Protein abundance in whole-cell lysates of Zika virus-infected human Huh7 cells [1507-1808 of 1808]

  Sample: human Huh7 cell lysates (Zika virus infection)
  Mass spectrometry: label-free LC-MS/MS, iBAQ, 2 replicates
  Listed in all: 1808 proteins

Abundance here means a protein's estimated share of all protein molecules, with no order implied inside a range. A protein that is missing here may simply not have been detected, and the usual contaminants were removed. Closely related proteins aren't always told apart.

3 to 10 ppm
ABCF1 (ATP-binding cassette sub-family F member 1) [Q8NE71]; ABHD3 (Phospholipase ABHD3) [Q8WU67]; ADD3 (Gamma-adducin) [Q9UEY8]; AP2A1/AP2A2 (AP-2 complex subunit alpha-1) [O95782]; AP2M1 (AP-2 complex subunit mu) [Q96CW1]; ARHGAP1 (Rho GTPase-activating protein 1) [Q07960]; ARL6IP4 (ADP-ribosylation factor-like protein 6-interacting protein 4) [Q66PJ3]; ATAD3B (ATPase family AAA domain-containing protein 3B) [Q5T9A4]; ATP6V0A1 (V-type proton ATPase 116 kDa subunit a 1) [Q93050].
BID/ATP5MF (BH3-interacting domain death agonist) [P55957]; BMP6 (Bone morphogenetic protein 6) [P22004]; C3orf22/MRPL50 (Uncharacterized protein C3orf22) [Q8N5N4]; CA9 (Carbonic anhydrase 9) [Q16790]; CDC25C/PPIF (M-phase inducer phosphatase 3) [P30307]; CDH17 (Cadherin-17) [Q12864]; CDK13 (Cyclin-dependent kinase 13) [Q14004]; CEMIP2 (Cell surface hyaluronidase CEMIP2) [Q9UHN6]; CHMP4A (Charged multivesicular body protein 4a) [Q9BY43].
CIAPIN1 (Anamorsin) [Q6FI81]; CLGN (Calmegin) [O14967]; CLPTM1L (Lipid scramblase CLPTM1L) [Q96KA5]; COL18A1 (Collagen alpha-1(XVIII) chain) [P39060]; COLGALT1 (Procollagen galactosyltransferase 1) [Q8NBJ5]; CPD (Carboxypeptidase D) [O75976]; CRTAP (Cartilage-associated protein) [O75718]; DAP3/DAP (Small ribosomal subunit protein mS29) [P51398]; DCTN1 (Dynactin subunit 1) [Q14203].
DDRGK1 (DDRGK domain-containing protein 1) [Q96HY6]; DDX27 (Probable ATP-dependent RNA helicase DDX27) [Q96GQ7]; DDX46 (Probable ATP-dependent RNA helicase DDX46) [Q7L014]; DDX50 (ATP-dependent RNA helicase DDX50) [Q9BQ39]; DDX52 (Probable ATP-dependent RNA helicase DDX52) [Q9Y2R4]; DHX57 (Putative ATP-dependent RNA helicase DHX57) [Q6P158]; DIAPH1 (Protein diaphanous homolog 1) [O60610]; DOCK7 (Dedicator of cytokinesis protein 7) [Q96N67]; DPYSL3 (Dihydropyrimidinase-related protein 3) [Q14195].
DSP (Desmoplakin) [P15924]; DUSP9 (Dual specificity protein phosphatase 9) [Q99956]; EFCAB5 (EF-hand calcium-binding domain-containing protein 5) [A4FU69]; EGR2 (E3 SUMO-protein ligase EGR2) [P11161]; EHD4 (EH domain-containing protein 4) [Q9H223]; EIF2B4 (Translation initiation factor eIF2B subunit delta) [Q9UI10]; EIF2D (Eukaryotic translation initiation factor 2D) [P41214]; EMC9/MRPL11 (ER membrane protein complex subunit 9) [Q9Y3B6]; ERBB3 (Receptor tyrosine-protein kinase erbB-3) [P21860].
EXOSC10 (Exosome complex component 10) [Q01780]; EXOSC4 (Exosome complex component RRP41) [Q9NPD3]; FAM120A (Constitutive coactivator of PPAR-gamma-like protein 1) [Q9NZB2]; FKBP10 (Peptidyl-prolyl cis-trans isomerase FKBP10) [Q96AY3]; FLII (Protein flightless-1 homolog) [Q13045]; FLOT1 (Flotillin-1) [O75955]; FLOT2 (Flotillin-2) [Q14254]; FYN/LCK/SRC/… (Tyrosine-protein kinase Fyn) [P06241]; G6PD (Glucose-6-phosphate 1-dehydrogenase) [P11413].
GART (Trifunctional purine biosynthetic protein adenosine-3) [P22102]; GATM/HTR6 (Glycine amidinotransferase, mitochondrial) [P50440]; GBP2 (Guanylate-binding protein 2) [P32456]; GLG1 (Golgi apparatus protein 1) [Q92896]; GNPAT (Dihydroxyacetone phosphate acyltransferase) [O15228]; GOLPH3 (Golgi phosphoprotein 3) [Q9H4A6]; HAX1 (HCLS1-associated protein X-1) [O00165]; HCFC1 (Host cell factor 1) [P51610]; HTATIP2 (Protein HTATIP2) [Q9BUP3].
HUWE1 (E3 ubiquitin-protein ligase HUWE1) [Q7Z6Z7]; IKZF1 (DNA-binding protein Ikaros) [Q13422]; IQGAP2 (Ras GTPase-activating-like protein IQGAP2) [Q13576]; KDELR2 (ER lumen protein-retaining receptor 2) [P33947]; KLC2 (Kinesin light chain 2) [Q9H0B6]; KPNA1 (Importin subunit alpha-5) [P52294]; LAD1 (Ladinin-1) [O00515]; LARP1 (La-related protein 1) [Q6PKG0]; LARP4 (La-related protein 4) [Q71RC2].
LGALS7 (Galectin-7) [P47929]; LGMN (Legumain) [Q99538]; LRRC1 (Leucine-rich repeat-containing protein 1) [Q9BTT6]; LRRC40 (Leucine-rich repeat-containing protein 40) [Q9H9A6]; LTA4H (Leukotriene A-4 hydrolase) [P09960]; MAGT1 (Dolichyl-diphosphooligosaccharide--protein glycosyltransferase subunit MAGT1) [Q9H0U3]; MAK16 (Protein MAK16 homolog) [Q9BXY0]; MAN2A1 (Alpha-mannosidase 2) [Q16706]; MBD3 (Methyl-CpG-binding domain protein 3) [O95983].
MPST (3-mercaptopyruvate sulfurtransferase) [P25325]; MPV17 (Mitochondrial inner membrane protein Mpv17) [P39210]; MTA2 (Metastasis-associated protein MTA2) [O94776]; MVB12A (Multivesicular body subunit 12A) [Q96EY5]; MYH14 (Myosin-14) [Q7Z406]; MYO6 (Unconventional myosin-VI) [Q9UM54]; NADK2/ERFE (NAD kinase 2, mitochondrial) [Q4G0N4]; NDUFS2/RTN2 (NADH dehydrogenase [ubiquinone] iron-sulfur protein 2, mitochondrial) [O75306]; NEFH/HARS1 (Neurofilament heavy polypeptide) [P12036].
NOC2L (Nucleolar complex protein 2 homolog) [Q9Y3T9]; NOP16 (Nucleolar protein 16) [Q9Y3C1]; NUMA1 (Nuclear mitotic apparatus protein 1) [Q14980]; NUP133 (Nuclear pore complex protein Nup133) [Q8WUM0]; NUP210 (Nuclear pore membrane glycoprotein 210) [Q8TEM1]; NUP214 (Nuclear pore complex protein Nup214) [P35658]; NUP54 (Nucleoporin p54) [Q7Z3B4]; OGDH/RHD (2-oxoglutarate dehydrogenase complex component E1) [Q02218]; OS9 (Protein OS-9) [Q13438].
PABPC5 (Polyadenylate-binding protein 5) [Q96DU9]; PDXDC1 (Pyridoxal-dependent decarboxylase domain-containing protein 1) [Q6P996]; PES1 (Pescadillo homolog) [O00541]; PICALM (Phosphatidylinositol-binding clathrin assembly protein) [Q13492]; PIP4K2C (Phosphatidylinositol 5-phosphate 4-kinase type-2 gamma) [Q8TBX8]; PKP2 (Plakophilin-2) [Q99959]; PLAA (Phospholipase A-2-activating protein) [Q9Y263]; PNKP (Bifunctional polynucleotide phosphatase/kinase) [Q96T60]; PNN (Pinin) [Q9H307].
PPM1G/INPPL1 (Protein phosphatase 1G) [O15355]; PTPRF (Receptor-type tyrosine-protein phosphatase F) [P10586]; PUM3 (Pumilio homolog 3) [Q15397]; RAB4A (Ras-related protein Rab-4A) [P20338]; RBM10 (RNA-binding protein 10) [P98175]; RFC2 (Replication factor C subunit 2) [P35250]; RGPD3/RGPD4/RGPD8/… (RanBP2-like and GRIP domain-containing protein 3) [A6NKT7]; RIC8A (Chaperone Ric-8A) [Q9NPQ8]; RPF2 (Ribosome production factor 2 homolog) [Q9H7B2].
RPL7L1 (Ribosomal protein uL30-like) [Q6DKI1]; RRP9 (U3 small nucleolar RNA-interacting protein 2) [O43818]; RSF1 (Remodeling and spacing factor 1) [Q96T23]; SAMM50 (Sorting and assembly machinery component 50 homolog) [Q9Y512]; SEC24A (Protein transport protein Sec24A) [O95486]; SEC63 (Translocation protein SEC63 homolog) [Q9UGP8]; SEL1L (Protein sel-1 homolog 1) [Q9UBV2]; SELENOF (Selenoprotein F) [O60613]; SEPHS1/NT5C2 (Selenide, water dikinase 1) [P49903].
SHTN1 (Shootin-1) [A0MZ66]; SLC30A2 (Proton-coupled zinc antiporter SLC30A2) [Q9BRI3]; SLC35B2 (Adenosine 3'-phospho 5'-phosphosulfate transporter 1) [Q8TB61]; SLC39A7 (Zinc transporter SLC39A7) [Q92504]; SLC6A20 (Sodium- and chloride-dependent transporter XTRP3) [Q9NP91]; SMARCC2 (SWI/SNF complex subunit SMARCC2) [Q8TAQ2]; SMARCE1 (SWI/SNF-related matrix-associated actin-dependent regulator of chromatin subfamily E member 1) [Q969G3]; SORT1 (Sortilin) [Q99523]; SRP72 (Signal recognition particle subunit SRP72) [O76094].
SRRM1 (Serine/arginine repetitive matrix protein 1) [Q8IYB3]; STXBP1 (Syntaxin-binding protein 1) [P61764]; SUPT5H (Transcription elongation factor SPT5) [O00267]; SYMPK (Symplekin) [Q92797]; SYNE1 (Nesprin-1) [Q8NF91]; TAGLN (Transgelin) [Q01995]; THOC3 (THO complex subunit 3) [Q96J01]; TMED4 (Transmembrane emp24 domain-containing protein 4) [Q7Z7H5]; TMEM214 (Transmembrane protein 214) [Q6NUQ4].
TNFRSF21 (Tumor necrosis factor receptor superfamily member 21) [O75509]; TNPO3 (Transportin-3) [Q9Y5L0]; TPP2 (Tripeptidyl-peptidase 2) [P29144]; TPX2 (Targeting protein for Xklp2) [Q9ULW0]; TSR1 (Pre-rRNA-processing protein TSR1 homolog) [Q2NL82]; TTLL12 (Tubulin--tyrosine ligase-like protein 12) [Q14166]; UBR4 (E3 ubiquitin-protein ligase UBR4) [Q5T4S7]; UBXN4 (UBX domain-containing protein 4) [Q92575]; USP15 (Ubiquitin carboxyl-terminal hydrolase 15) [Q9Y4E8].
USP39 (Ubiquitin carboxyl-terminal hydrolase 39) [Q53GS9]; USP7 (Ubiquitin carboxyl-terminal hydrolase 7) [Q93009]; VAMP4 (Vesicle-associated membrane protein 4) [O75379]; VPS52 (Vacuolar protein sorting-associated protein 52 homolog) [Q8N1B4]; WDR43 (WD repeat-containing protein 43) [Q15061]; WDR6/TXNRD2 (tRNA (34-2'-O)-methyltransferase regulator WDR6) [Q9NNW5]; WDR74 (WD repeat-containing protein 74) [Q6RFH5]; XPO7 (Exportin-7) [Q9UIA9]; YTHDF2 (YTH domain-containing family protein 2) [Q9Y5A9].
ZNF638 (Zinc finger protein 638) [Q14966]; ZRANB2 (Zinc finger Ran-binding domain-containing protein 2) [O95218].

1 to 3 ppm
AATF (Protein AATF) [Q9NY61]; ABCB1 (ATP-dependent translocase ABCB1) [P08183]; AGL (Glycogen debranching enzyme) [P35573]; AKAP17A (A-kinase anchor protein 17A) [Q02040]; ANXA9 (Annexin A9) [O76027]; AP2B1 (AP-2 complex subunit beta) [P63010]; ASGR2 (Asialoglycoprotein receptor 2) [P07307]; ASNS (Asparagine synthetase [glutamine-hydrolyzing]) [P08243]; ATP10A/OPA1 (Phospholipid-transporting ATPase VA) [O60312]; BAZ1B (Tyrosine-protein kinase BAZ1B) [Q9UIG0]; BAZ2A (Bromodomain adjacent to zinc finger domain protein 2A) [Q9UIF9]; C19orf73/MTPAP (Putative uncharacterized protein C19orf73) [Q9NVV2].
CKAP5 (Cytoskeleton-associated protein 5) [Q14008]; CLEC3B (Tetranectin) [P05452]; CPSF2 (Cleavage and polyadenylation specificity factor subunit 2) [Q9P2I0]; CTNNA2 (Catenin alpha-2) [P26232]; CYB561 (Transmembrane ascorbate-dependent reductase CYB561) [P49447]; DDX47 (Probable ATP-dependent RNA helicase DDX47) [Q9H0S4]; DDX49 (Probable ATP-dependent RNA helicase DDX49) [Q9Y6V7]; DST (Dystonin) [Q03001]; ECPAS (Proteasome adapter and scaffold protein ECM29) [Q5VYK3]; EPB41L5 (Band 4.1-like protein 5) [Q9HCM4]; ERMP1 (Endoplasmic reticulum metallopeptidase 1) [Q7Z2K6]; FMR1 (Fragile X messenger ribonucleoprotein 1) [Q06787].
FST (Follistatin) [P19883]; GBF1 (Golgi-specific brefeldin A-resistance guanine nucleotide exchange factor 1) [Q92538]; GEMIN5 (Gem-associated protein 5) [Q8TEQ6]; GPAT4 (Glycerol-3-phosphate acyltransferase 4) [Q86UL3]; GPATCH4 (G patch domain-containing protein 4) [Q5T3I0]; GPC3 (Glypican-3) [P51654]; GTF3C3 (General transcription factor 3C polypeptide 3) [Q9Y5Q9]; H1-3 (Histone H1.3) [P16402]; HK2 (Hexokinase-2) [P52789]; HTRA3 (Serine protease HTRA3) [P83110]; KDM2A (Lysine-specific demethylase 2A) [Q9Y2K7]; KIF4A (Chromosome-associated kinesin KIF4A) [O95239].
LAMA5 (Laminin subunit alpha-5) [O15230]; LAMC1 (Laminin subunit gamma-1) [P11047]; LCP1 (Plastin-2) [P13796]; LDLR (Low-density lipoprotein receptor) [P01130]; LPGAT1 (Acyl-CoA:lysophosphatidylglycerol acyltransferase 1) [Q92604]; MACF1/B9D1 (Microtubule-actin cross-linking factor 1, isoforms 1/2/3/4/5) [Q9UPN3]; MAP1A (Microtubule-associated protein 1A) [P78559]; MOV10 (Helicase MOV-10) [Q9HCE1]; MRPS27/IP6K1 (Small ribosomal subunit protein mS27) [Q92552]; MSH6 (DNA mismatch repair protein Msh6) [P52701]; MYO1C (Unconventional myosin-Ic) [O00159]; NCBP1 (Nuclear cap-binding protein subunit 1) [Q09161].
NCKAP1 (Nck-associated protein 1) [Q9Y2A7]; NMNAT1 (Nicotinamide/nicotinic acid mononucleotide adenylyltransferase 1) [Q9HAN9]; NOC3L (Nucleolar complex protein 3 homolog) [Q8WTT2]; NOL10 (Nucleolar protein 10) [Q9BSC4]; NOL6 (Nucleolar protein 6) [Q9H6R4]; NUP153 (Nuclear pore complex protein Nup153) [P49790]; NXF1 (Nuclear RNA export factor 1) [Q9UBU9]; P3H2 (Prolyl 3-hydroxylase 2) [Q8IVL5]; PBXIP1 (Pre-B-cell leukemia transcription factor-interacting protein 1) [Q96AQ6]; PDCD11 (Protein RRP5 homolog) [Q14690]; PDS5A (Sister chromatid cohesion protein PDS5 homolog A) [Q29RF7]; PIGS (GPI-anchor transamidase component PIGS) [Q96S52].
PLBD1 (Phospholipase B-like 1) [Q6P4A8]; POLR1A (DNA-directed RNA polymerase I subunit RPA1) [O95602]; PRC1 (Protein regulator of cytokinesis 1) [O43663]; PRKRA (Interferon-inducible double-stranded RNA-dependent protein kinase activator A) [O75569]; PROM1 (Prominin-1) [O43490]; PRRC2C (Protein PRRC2C) [Q9Y520]; RBM15 (RNA-binding protein 15) [Q96T37]; RBM34 (RNA-binding protein 34) [P42696]; RNF169 (E3 ubiquitin-protein ligase RNF169) [Q8NCN4]; RRP12 (RRP12-like protein) [Q5JTH9]; SCRIB (Protein scribble homolog) [Q14160]; SEC16A (Protein transport protein Sec16A) [O15027].
SLC4A7 (Sodium bicarbonate cotransporter 3) [Q9Y6M7]; SMC1A (Structural maintenance of chromosomes protein 1A) [Q14683]; SMCHD1 (Structural maintenance of chromosomes flexible hinge domain-containing protein 1) [A6NHR9]; SMPD4 (Sphingomyelin phosphodiesterase 4) [Q9NXE4]; SON (Protein SON) [P18583]; SRPK1 (SRSF protein kinase 1) [Q96SB4]; STAG2 (Cohesin subunit SA-2) [Q8N3U4]; TAF4 (Transcription initiation factor TFIID subunit 4) [O00268]; TCOF1 (Treacle protein) [Q13428]; THOC7 (THO complex subunit 7) [Q6I9Y2]; UFL1 (E3 UFM1-protein ligase 1) [O94874]; USP9X (Ubiquitin carboxyl-terminal hydrolase 9X) [Q93008].
WDR3 (WD repeat-containing protein 3) [Q9UNX4]; WDR36 (WD repeat-containing protein 36) [Q8NI36]; YLPM1 (YLP motif-containing protein 1) [P49750]; ZCCHC3 (Zinc finger CCHC domain-containing protein 3) [Q9NUD5]; ZCCHC4 (rRNA N(6)-adenosine-methyltransferase ZCCHC4) [Q9H5U6]; ZFR (Zinc finger RNA-binding protein) [Q96KR1]; ZNF648 (Zinc finger protein 648) [Q5T619]; ZW10 (Centromere/kinetochore protein zw10 homolog) [O43264].

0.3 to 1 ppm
ANKHD1 (Ankyrin repeat and KH domain-containing protein 1) [Q8IWZ3]; ATP2C1 (Calcium-transporting ATPase type 2C member 1) [P98194]; CASK (Peripheral plasma membrane protein CASK) [O14936]; CLASP2 (CLIP-associating protein 2) [O75122]; CUL4B (Cullin-4B) [Q13620]; CWC15 (Spliceosome-associated protein CWC15 homolog) [Q9P013]; CWC22 (Pre-mRNA-splicing factor CWC22 homolog) [Q9HCG8]; DDX20 (Probable ATP-dependent RNA helicase DDX20) [Q9UHI6]; DHX29 (ATP-dependent RNA helicase DHX29) [Q7Z478]; DNAJC13 (DnaJ homolog subfamily C member 13) [O75165]; GLYR1 (Cytokine-like nuclear factor N-PAC) [Q49A26]; GNB1L (Guanine nucleotide-binding protein subunit beta-like protein 1) [Q9BYB4]; GTF3C4 (General transcription factor 3C polypeptide 4) [Q9UKN8]; HERC2 (E3 ubiquitin-protein ligase HERC2) [O95714]; KIF21A (Kinesin-like protein KIF21A) [Q7Z4S6]; KIF23 (Kinesin-like protein KIF23) [Q02241]; LRP1 (Prolow-density lipoprotein receptor-related protein 1) [Q07954]; MDN1 (Midasin) [Q9NU22]; MKI67 (Proliferation marker protein Ki-67) [P46013]; MXRA5 (Matrix-remodeling-associated protein 5) [Q9NR99]; MXRA8 (Matrix remodeling-associated protein 8) [Q9BRK3]; NSD2 (Histone-lysine N-methyltransferase NSD2) [O96028]; NUP188 (Nucleoporin NUP188) [Q5SRE5]; NVL/BCAT2 (Nuclear valosin-containing protein-like) [O15381]; PDCD1/PDK1 (Programmed cell death protein 1) [Q15116]; PHIP (PH-interacting protein) [Q8WWQ0]; POP1 (Ribonucleases P/MRP protein subunit POP1) [Q99575]; PSME4 (Proteasome activator complex subunit 4) [Q14997]; RFC1 (Replication factor C subunit 1) [P35251]; SUGP2 (SURP and G-patch domain-containing protein 2) [Q8IX01].
SUV39H1 (Histone-lysine N-methyltransferase SUV39H1) [O43463]; TENT4B (Terminal nucleotidyltransferase 4B) [Q8NDF8]; THOC2 (THO complex subunit 2) [Q8NI27]; TJP1 (Tight junction protein 1) [Q07157]; TOP2B (DNA topoisomerase 2-beta) [Q02880]; TRIM24 (Transcription intermediary factor 1-alpha) [O15164]; TRIM56 (E3 ubiquitin-protein ligase TRIM56) [Q9BRZ2]; TRMT6 (tRNA (adenine(58)-N(1))-methyltransferase non-catalytic subunit TRM6) [Q9UJA5]; UBA6 (Ubiquitin-like modifier-activating enzyme 6) [A0AVT1]; UBR5 (E3 ubiquitin-protein ligase UBR5) [O95071]; UTP18 (U3 small nucleolar RNA-associated protein 18 homolog) [Q9Y5J1]; UTP20 (Small subunit processome component 20 homolog) [O75691]; XRCC1 (DNA repair protein XRCC1) [P18887]; ZC3H7A (Zinc finger CCCH domain-containing protein 7A) [Q8IWR0].

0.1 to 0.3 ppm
TRIP12 (E3 ubiquitin-protein ligase TRIP12) [Q14669]; TTN (Titin) [Q8WZ42].